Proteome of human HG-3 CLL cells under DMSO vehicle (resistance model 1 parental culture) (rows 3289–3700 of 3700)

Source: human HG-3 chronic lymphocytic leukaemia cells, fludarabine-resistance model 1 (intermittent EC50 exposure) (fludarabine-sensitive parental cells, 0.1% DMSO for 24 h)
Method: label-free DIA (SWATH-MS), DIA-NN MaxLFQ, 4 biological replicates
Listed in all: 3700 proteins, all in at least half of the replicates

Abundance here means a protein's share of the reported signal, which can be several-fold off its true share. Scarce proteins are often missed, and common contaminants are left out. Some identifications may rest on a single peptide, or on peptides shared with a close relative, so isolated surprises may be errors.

| Rank | Symbol | Abundance (ppm) | Seen in |
| --- | --- | --- | --- |
| 3289 | DYNLL1 | 20 | 3/4 |
| 3290 | CALU | 20 | 4/4 |
| 3291 | WDR48 | 20 | 4/4 |
| 3292 | ATG5 | 20 | 4/4 |
| 3293 | SYAP1 | 20 | 4/4 |
| 3294 | SNRPB | 20 | 4/4 |
| 3295 | CAMK2G | 20 | 4/4 |
| 3296 | CYBRD1 | 19 | 3/4 |
| 3297 | CNNM3 | 19 | 4/4 |
| 3298 | AKT1S1 | 19 | 3/4 |
| 3299 | POLA1 | 19 | 4/4 |
| 3300 | CCNH | 19 | 3/4 |
| 3301 | VPS26C | 19 | 3/4 |
| 3302 | EPN1 | 19 | 4/4 |
| 3303 | DIDO1 | 19 | 3/4 |
| 3304 | DHX16 | 19 | 4/4 |
| 3305 | AKAP17A | 19 | 4/4 |
| 3306 | SNUPN | 19 | 3/4 |
| 3307 | GEMIN2 | 19 | 2/4 |
| 3308 | UBFD1 | 19 | 4/4 |
| 3309 | FANCI | 19 | 4/4 |
| 3310 | ATG16L1 | 19 | 3/4 |
| 3311 | METTL1 | 19 | 4/4 |
| 3312 | UBQLN4 | 19 | 4/4 |
| 3313 | MITD1 | 18 | 2/4 |
| 3314 | HAAO | 18 | 4/4 |
| 3315 | PPIP5K2 | 18 | 2/4 |
| 3316 | SPATS2L | 18 | 4/4 |
| 3317 | QNG1 | 18 | 3/4 |
| 3318 | OXSM | 18 | 2/4 |
| 3319 | CHKB | 18 | 4/4 |
| 3320 | RIPK1 | 18 | 4/4 |
| 3321 | TREX1 | 18 | 3/4 |
| 3322 | SNX17 | 18 | 2/4 |
| 3323 | PIAS1 | 18 | 4/4 |
| 3324 | TTI2 | 18 | 4/4 |
| 3325 | NEDD1 | 18 | 4/4 |
| 3326 | PLCL2 | 18 | 4/4 |
| 3327 | POLE3 | 18 | 4/4 |
| 3328 | TRAPPC9 | 18 | 3/4 |
| 3329 | DENND4C | 18 | 3/4 |
| 3330 | KIDINS220 | 18 | 4/4 |
| 3331 | VRK1 | 18 | 3/4 |
| 3332 | DCAKD | 18 | 4/4 |
| 3333 | SELENOS | 18 | 4/4 |
| 3334 | GNL2 | 18 | 3/4 |
| 3335 | MRPS30 | 17 | 4/4 |
| 3336 | AFTPH | 17 | 4/4 |
| 3337 | OGFOD3 | 17 | 4/4 |
| 3338 | RBMXL1 | 17 | 4/4 |
| 3339 | NFRKB | 17 | 4/4 |
| 3340 | TMED1 | 17 | 4/4 |
| 3341 | GTPBP6 | 17 | 4/4 |
| 3342 | MAEA | 17 | 3/4 |
| 3343 | C9orf78 | 17 | 2/4 |
| 3344 | TMEM177 | 17 | 4/4 |
| 3345 | DCP1A | 17 | 4/4 |
| 3346 | COMMD9 | 17 | 4/4 |
| 3347 | APLF | 17 | 3/4 |
| 3348 | GMEB2 | 17 | 4/4 |
| 3349 | INTS4 | 17 | 4/4 |
| 3350 | GTF2H4 | 17 | 4/4 |
| 3351 | ZNF592 | 17 | 4/4 |
| 3352 | IGSF8 | 17 | 4/4 |
| 3353 | SLC25A19 | 17 | 3/4 |
| 3354 | NCK2 | 17 | 4/4 |
| 3355 | PDSS2 | 17 | 4/4 |
| 3356 | BLOC1S3 | 17 | 4/4 |
| 3357 | MLST8 | 17 | 4/4 |
| 3358 | COX7A2L | 17 | 2/4 |
| 3359 | DGKE | 17 | 2/4 |
| 3360 | ERGIC2 | 17 | 4/4 |
| 3361 | MEN1 | 17 | 4/4 |
| 3362 | PTPRE | 16 | 2/4 |
| 3363 | KIF21A | 16 | 4/4 |
| 3364 | HPS6 | 16 | 4/4 |
| 3365 | DGCR8 | 16 | 4/4 |
| 3366 | PIK3R2 | 16 | 4/4 |
| 3367 | RAPGEF6 | 16 | 4/4 |
| 3368 | TSN | 16 | 3/4 |
| 3369 | ZC3H18 | 16 | 4/4 |
| 3370 | PPOX | 16 | 3/4 |
| 3371 | RABGAP1L | 16 | 4/4 |
| 3372 | MARS2 | 16 | 4/4 |
| 3373 | CHURC1 | 16 | 3/4 |
| 3374 | EFR3A | 16 | 4/4 |
| 3375 | NUBPL | 16 | 3/4 |
| 3376 | PLEKHA2 | 16 | 3/4 |
| 3377 | NKTR | 16 | 3/4 |
| 3378 | PPCDC | 16 | 4/4 |
| 3379 | PTER | 16 | 3/4 |
| 3380 | TATDN3 | 16 | 3/4 |
| 3381 | DBN1 | 16 | 4/4 |
| 3382 | YJU2 | 16 | 4/4 |
| 3383 | HIRA | 16 | 3/4 |
| 3384 | SAP130 | 16 | 4/4 |
| 3385 | CHD1L | 15 | 3/4 |
| 3386 | CYBA | 15 | 3/4 |
| 3387 | GGPS1 | 15 | 4/4 |
| 3388 | TCF20 | 15 | 3/4 |
| 3389 | HMG20A | 15 | 4/4 |
| 3390 | PNPO | 15 | 2/4 |
| 3391 | ACYP1 | 15 | 4/4 |
| 3392 | RPAP1 | 15 | 4/4 |
| 3393 | RDH13 | 15 | 4/4 |
| 3394 | MRPL1 | 15 | 2/4 |
| 3395 | PITPNM1 | 15 | 3/4 |
| 3396 | CHMP6 | 15 | 4/4 |
| 3397 | MSMO1 | 15 | 2/4 |
| 3398 | CDK13 | 15 | 4/4 |
| 3399 | DGKZ | 15 | 2/4 |
| 3400 | TXLNG | 15 | 3/4 |
| 3401 | PM20D2 | 15 | 4/4 |
| 3402 | MYD88 | 15 | 2/4 |
| 3403 | VPS13A | 15 | 3/4 |
| 3404 | NOA1 | 15 | 3/4 |
| 3405 | RIOX2 | 15 | 2/4 |
| 3406 | ERG28 | 15 | 3/4 |
| 3407 | POGLUT1 | 15 | 2/4 |
| 3408 | CNOT4 | 15 | 4/4 |
| 3409 | DAPP1 | 14 | 3/4 |
| 3410 | CMIP | 14 | 3/4 |
| 3411 | MORF4L1 | 14 | 3/4 |
| 3412 | TUBGCP3 | 14 | 4/4 |
| 3413 | HDHD3 | 14 | 3/4 |
| 3414 | RETREG3 | 14 | 4/4 |
| 3415 | XIAP | 14 | 4/4 |
| 3416 | RIOK2 | 14 | 4/4 |
| 3417 | BLOC1S4 | 14 | 4/4 |
| 3418 | MPC2 | 14 | 3/4 |
| 3419 | CETN3 | 14 | 3/4 |
| 3420 | RFFL | 14 | 2/4 |
| 3421 | EXOC6 | 14 | 3/4 |
| 3422 | ABCC1 | 14 | 3/4 |
| 3423 | AHCYL1 | 14 | 4/4 |
| 3424 | AK4 | 13 | 4/4 |
| 3425 | KRAS | 13 | 3/4 |
| 3426 | AGFG1 | 13 | 4/4 |
| 3427 | TRAFD1 | 13 | 2/4 |
| 3428 | RAB4B | 13 | 2/4 |
| 3429 | MED28 | 13 | 4/4 |
| 3430 | ARL6IP4 | 13 | 4/4 |
| 3431 | CLASP2 | 13 | 4/4 |
| 3432 | ANKLE2 | 13 | 3/4 |
| 3433 | PDE6D | 13 | 3/4 |
| 3434 | NT5C2 | 13 | 4/4 |
| 3435 | RETSAT | 13 | 4/4 |
| 3436 | PHC3 | 13 | 4/4 |
| 3437 | MED4 | 13 | 4/4 |
| 3438 | CLIP1 | 13 | 3/4 |
| 3439 | CSTF2T | 13 | 3/4 |
| 3440 | ALG1 | 13 | 3/4 |
| 3441 | MTMR6 | 13 | 4/4 |
| 3442 | DPH2 | 13 | 3/4 |
| 3443 | BAG5 | 13 | 2/4 |
| 3444 | NCOA6 | 13 | 3/4 |
| 3445 | SLFN11 | 13 | 3/4 |
| 3446 | TOR3A | 13 | 2/4 |
| 3447 | MCRS1 | 13 | 4/4 |
| 3448 | ICAM2 | 13 | 4/4 |
| 3449 | C2orf49 | 13 | 2/4 |
| 3450 | XPO6 | 12 | 3/4 |
| 3451 | LSM1 | 12 | 2/4 |
| 3452 | NVL | 12 | 2/4 |
| 3453 | FADD | 12 | 3/4 |
| 3454 | MTMR12 | 12 | 2/4 |
| 3455 | MICOS13 | 12 | 4/4 |
| 3456 | LONP2 | 12 | 3/4 |
| 3457 | ZBED1 | 12 | 3/4 |
| 3458 | PGGHG | 12 | 3/4 |
| 3459 | CLK3 | 12 | 3/4 |
| 3460 | TBC1D1 | 12 | 4/4 |
| 3461 | PARG | 12 | 2/4 |
| 3462 | SPR | 12 | 3/4 |
| 3463 | YIF1A | 12 | 4/4 |
| 3464 | ACAP2 | 12 | 2/4 |
| 3465 | SELENOO | 12 | 3/4 |
| 3466 | RAP1A | 12 | 3/4 |
| 3467 | IPO11 | 12 | 4/4 |
| 3468 | STK11IP | 12 | 4/4 |
| 3469 | FBXW11 | 12 | 4/4 |
| 3470 | BAG1 | 12 | 4/4 |
| 3471 | AFG2B | 12 | 3/4 |
| 3472 | GATC | 11 | 3/4 |
| 3473 | PNISR | 11 | 3/4 |
| 3474 | RAP2A | 11 | 3/4 |
| 3475 | MRPS26 | 11 | 3/4 |
| 3476 | ARFGEF2 | 11 | 2/4 |
| 3477 | USP19 | 11 | 3/4 |
| 3478 | HMCES | 11 | 4/4 |
| 3479 | TBL1XR1 | 11 | 2/4 |
| 3480 | TONSL | 11 | 4/4 |
| 3481 | TNKS1BP1 | 11 | 2/4 |
| 3482 | PDE4DIP | 11 | 4/4 |
| 3483 | ARIH2 | 11 | 4/4 |
| 3484 | EHBP1L1 | 11 | 4/4 |
| 3485 | SCO2 | 11 | 3/4 |
| 3486 | ASF1A | 11 | 3/4 |
| 3487 | BTG1 | 11 | 2/4 |
| 3488 | FCSK | 11 | 2/4 |
| 3489 | MICALL1 | 11 | 4/4 |
| 3490 | APAF1 | 11 | 3/4 |
| 3491 | EHMT1 | 11 | 4/4 |
| 3492 | INTS9 | 11 | 3/4 |
| 3493 | NISCH | 11 | 4/4 |
| 3494 | SIRT3 | 11 | 4/4 |
| 3495 | SEC62 | 10 | 3/4 |
| 3496 | CD81 | 10 | 3/4 |
| 3497 | OSBPL7 | 10 | 3/4 |
| 3498 | C3orf38 | 10 | 3/4 |
| 3499 | SAR1A | 10 | 3/4 |
| 3500 | TMEM126A | 10 | 4/4 |
| 3501 | CARD19 | 10 | 2/4 |
| 3502 | ZHX2 | 10 | 2/4 |
| 3503 | TRIM3 | 10 | 4/4 |
| 3504 | TSC2 | 10 | 3/4 |
| 3505 | IL18R1 | 10 | 3/4 |
| 3506 | NFYB | 9.8 | 3/4 |
| 3507 | EZH2 | 9.8 | 3/4 |
| 3508 | BTLA | 9.8 | 2/4 |
| 3509 | MIER1 | 9.7 | 3/4 |
| 3510 | TRMT5 | 9.6 | 3/4 |
| 3511 | SLC35B2 | 9.6 | 3/4 |
| 3512 | MED29 | 9.6 | 2/4 |
| 3513 | ZMYM1 | 9.5 | 4/4 |
| 3514 | SSH1 | 9.4 | 2/4 |
| 3515 | MED6 | 9.4 | 4/4 |
| 3516 | C5orf22 | 9.4 | 3/4 |
| 3517 | HAUS3 | 9.3 | 3/4 |
| 3518 | GTF3C2 | 9.3 | 2/4 |
| 3519 | HAUS1 | 9.2 | 3/4 |
| 3520 | TWSG1 | 9.1 | 4/4 |
| 3521 | DAAM1 | 9.1 | 3/4 |
| 3522 | SLC29A1 | 9.1 | 3/4 |
| 3523 | MAP3K7 | 9.1 | 4/4 |
| 3524 | AGTPBP1 | 9.1 | 3/4 |
| 3525 | SLC44A1 | 9.1 | 3/4 |
| 3526 | EDEM1 | 8.9 | 3/4 |
| 3527 | DNMBP | 8.9 | 2/4 |
| 3528 | PRKACB | 8.9 | 3/4 |
| 3529 | FLI1 | 8.8 | 2/4 |
| 3530 | MRPL28 | 8.8 | 3/4 |
| 3531 | GLIPR1 | 8.7 | 4/4 |
| 3532 | BPTF | 8.6 | 3/4 |
| 3533 | PIAS4 | 8.6 | 4/4 |
| 3534 | VPS53 | 8.6 | 2/4 |
| 3535 | KIAA2013 | 8.5 | 4/4 |
| 3536 | HDHD2 | 8.5 | 4/4 |
| 3537 | AP4S1 | 8.4 | 4/4 |
| 3538 | CIB1 | 8.4 | 4/4 |
| 3539 | PLGRKT | 8.3 | 2/4 |
| 3540 | MTCH2 | 8.3 | 3/4 |
| 3541 | DENND11 | 8.3 | 2/4 |
| 3542 | DOK1 | 8.2 | 4/4 |
| 3543 | AGAP3 | 8.2 | 4/4 |
| 3544 | ALG8 | 8.1 | 2/4 |
| 3545 | SDCBP | 8.1 | 2/4 |
| 3546 | SGPP1 | 8 | 2/4 |
| 3547 | RPS6KC1 | 8 | 2/4 |
| 3548 | EARS2 | 8 | 2/4 |
| 3549 | INF2 | 7.9 | 2/4 |
| 3550 | SPINT1 | 7.9 | 2/4 |
| 3551 | ATG4B | 7.9 | 2/4 |
| 3552 | ITPR3 | 7.8 | 2/4 |
| 3553 | RB1 | 7.7 | 2/4 |
| 3554 | RING1 | 7.7 | 2/4 |
| 3555 | COG2 | 7.6 | 3/4 |
| 3556 | ZNF217 | 7.6 | 3/4 |
| 3557 | DOK3 | 7.5 | 4/4 |
| 3558 | KDM1B | 7.5 | 2/4 |
| 3559 | SEC11A | 7.5 | 2/4 |
| 3560 | ABHD12 | 7.4 | 4/4 |
| 3561 | CDK6 | 7.4 | 4/4 |
| 3562 | PTMS | 7.4 | 3/4 |
| 3563 | CRADD | 7.3 | 3/4 |
| 3564 | SPAST | 7.3 | 2/4 |
| 3565 | NTAN1 | 7.2 | 3/4 |
| 3566 | STARD7 | 7.1 | 2/4 |
| 3567 | STRN4 | 7.1 | 2/4 |
| 3568 | RIMOC1 | 7.1 | 2/4 |
| 3569 | OPTN | 7 | 3/4 |
| 3570 | H1-2 | 7 | 3/4 |
| 3571 | MAP3K4 | 7 | 3/4 |
| 3572 | ADAM8 | 7 | 3/4 |
| 3573 | PDF | 6.9 | 2/4 |
| 3574 | TRAPPC1 | 6.8 | 3/4 |
| 3575 | BLNK | 6.7 | 3/4 |
| 3576 | NDUFA7 | 6.7 | 3/4 |
| 3577 | MRPS11 | 6.6 | 3/4 |
| 3578 | DCAF8 | 6.4 | 4/4 |
| 3579 | UBXN2A | 6.4 | 3/4 |
| 3580 | TENT2 | 6.4 | 2/4 |
| 3581 | PRORP | 6.4 | 4/4 |
| 3582 | MTG1 | 6.4 | 2/4 |
| 3583 | MCL1 | 6.3 | 2/4 |
| 3584 | TAF3 | 6.3 | 2/4 |
| 3585 | NCAPD3 | 6.3 | 2/4 |
| 3586 | ARHGAP10 | 6.3 | 3/4 |
| 3587 | WDR47 | 6.1 | 3/4 |
| 3588 | OTUD4 | 6.1 | 2/4 |
| 3589 | CFAP298 | 6.1 | 2/4 |
| 3590 | MON1B | 6 | 2/4 |
| 3591 | NSMAF | 5.9 | 2/4 |
| 3592 | HSD17B11 | 5.9 | 2/4 |
| 3593 | ERBIN | 5.8 | 2/4 |
| 3594 | FBXL12 | 5.7 | 2/4 |
| 3595 | FASTKD1 | 5.7 | 4/4 |
| 3596 | CDC42SE2 | 5.7 | 2/4 |
| 3597 | RFC1 | 5.6 | 3/4 |
| 3598 | MMAB | 5.6 | 4/4 |
| 3599 | ADI1 | 5.5 | 2/4 |
| 3600 | TDRD7 | 5.5 | 2/4 |
| 3601 | FAM114A2 | 5.4 | 2/4 |
| 3602 | NR2C2 | 5.4 | 2/4 |
| 3603 | STK17B | 5.3 | 2/4 |
| 3604 | TGIF2 | 5.3 | 3/4 |
| 3605 | BRAP | 5.3 | 2/4 |
| 3606 | CCDC88C | 5 | 2/4 |
| 3607 | MGST2 | 5 | 2/4 |
| 3608 | ZNF511 | 5 | 3/4 |
| 3609 | TXNRD2 | 4.9 | 2/4 |
| 3610 | PRDM10 | 4.9 | 3/4 |
| 3611 | VPS45 | 4.9 | 4/4 |
| 3612 | ZFYVE1 | 4.9 | 3/4 |
| 3613 | NDUFA3 | 4.9 | 2/4 |
| 3614 | POGLUT3 | 4.9 | 3/4 |
| 3615 | RPP40 | 4.8 | 2/4 |
| 3616 | GANC | 4.8 | 3/4 |
| 3617 | PIAS2 | 4.8 | 3/4 |
| 3618 | RRM2B | 4.7 | 2/4 |
| 3619 | TPM3 | 4.7 | 2/4 |
| 3620 | BORCS5 | 4.6 | 3/4 |
| 3621 | NTMT1 | 4.5 | 2/4 |
| 3622 | SNF8 | 4.5 | 2/4 |
| 3623 | NFATC2IP | 4.5 | 2/4 |
| 3624 | YY1 | 4.4 | 2/4 |
| 3625 | EIF1 | 4.4 | 2/4 |
| 3626 | TBL2 | 4.3 | 2/4 |
| 3627 | PHGDH | 4.2 | 2/4 |
| 3628 | ATRX | 4.2 | 2/4 |
| 3629 | MRPS31 | 4.2 | 2/4 |
| 3630 | IKZF1 | 4.2 | 2/4 |
| 3631 | NOL9 | 4.2 | 2/4 |
| 3632 | SCRN3 | 4.1 | 2/4 |
| 3633 | DDX52 | 4.1 | 2/4 |
| 3634 | AP5B1 | 4 | 4/4 |
| 3635 | ASB3 | 3.9 | 2/4 |
| 3636 | FBXL18 | 3.9 | 2/4 |
| 3637 | PARP12 | 3.8 | 2/4 |
| 3638 | MORC2 | 3.8 | 2/4 |
| 3639 | MMS22L | 3.8 | 2/4 |
| 3640 | SS18 | 3.8 | 2/4 |
| 3641 | SLC16A1 | 3.6 | 3/4 |
| 3642 | STARD10 | 3.6 | 2/4 |
| 3643 | PASK | 3.6 | 2/4 |
| 3644 | QRSL1 | 3.6 | 2/4 |
| 3645 | CORO1B | 3.5 | 2/4 |
| 3646 | SCAF8 | 3.5 | 4/4 |
| 3647 | KRR1 | 3.5 | 3/4 |
| 3648 | SCYL3 | 3.5 | 2/4 |
| 3649 | KDM5A | 3.5 | 2/4 |
| 3650 | COMMD8 | 3.4 | 2/4 |
| 3651 | INTS2 | 3.4 | 2/4 |
| 3652 | ATL2 | 3.3 | 2/4 |
| 3653 | RNF2 | 3.3 | 2/4 |
| 3654 | COPS7A | 3.2 | 2/4 |
| 3655 | PRR12 | 3.2 | 2/4 |
| 3656 | GSTZ1 | 3.2 | 2/4 |
| 3657 | NSRP1 | 2.9 | 3/4 |
| 3658 | DHRS7B | 2.9 | 2/4 |
| 3659 | CEACAM1 | 2.8 | 3/4 |
| 3660 | VAC14 | 2.8 | 2/4 |
| 3661 | RNF113A | 2.8 | 2/4 |
| 3662 | RASA3 | 2.8 | 2/4 |
| 3663 | EIF4G3 | 2.7 | 2/4 |
| 3664 | PRAG1 | 2.7 | 2/4 |
| 3665 | HPS3 | 2.7 | 2/4 |
| 3666 | MNDA | 2.7 | 2/4 |
| 3667 | PEX6 | 2.6 | 2/4 |
| 3668 | CUL4A | 2.5 | 2/4 |
| 3669 | TRPT1 | 2.5 | 2/4 |
| 3670 | FBXO46 | 2.5 | 2/4 |
| 3671 | MAPK13 | 2.4 | 2/4 |
| 3672 | IRF9 | 2.4 | 2/4 |
| 3673 | TBC1D9B | 2.2 | 2/4 |
| 3674 | STK11 | 2.1 | 2/4 |
| 3675 | RELCH | 2.1 | 2/4 |
| 3676 | MARF1 | 2.1 | 2/4 |
| 3677 | MGST3 | 2 | 2/4 |
| 3678 | TARBP2 | 1.9 | 2/4 |
| 3679 | PTCD1 | 1.9 | 2/4 |
| 3680 | CASP6 | 1.9 | 2/4 |
| 3681 | SMARCAL1 | 1.9 | 2/4 |
| 3682 | SNTB1 | 1.8 | 2/4 |
| 3683 | EYA3 | 1.7 | 2/4 |
| 3684 | EMSY | 1.7 | 2/4 |
| 3685 | WDR55 | 1.7 | 2/4 |
| 3686 | NAGLU | 1.7 | 2/4 |
| 3687 | BIN2 | 1.6 | 2/4 |
| 3688 | PIN4 | 1.6 | 2/4 |
| 3689 | BCS1L | 1.4 | 2/4 |
| 3690 | MRPL47 | 1.4 | 2/4 |
| 3691 | MAGED2 | 1.4 | 2/4 |
| 3692 | PLS1 | 1.3 | 2/4 |
| 3693 | CENPB | 1.3 | 2/4 |
| 3694 | NCKIPSD | 1.2 | 2/4 |
| 3695 | STX16 | 1.1 | 2/4 |
| 3696 | SIDT2 | 1 | 2/4 |
| 3697 | RALGAPB | 0.84 | 2/4 |
| 3698 | MKLN1 | 0.62 | 2/4 |
| 3699 | TRIO | 0.57 | 2/4 |
| 3700 | SLFN5 | 0.57 | 2/4 |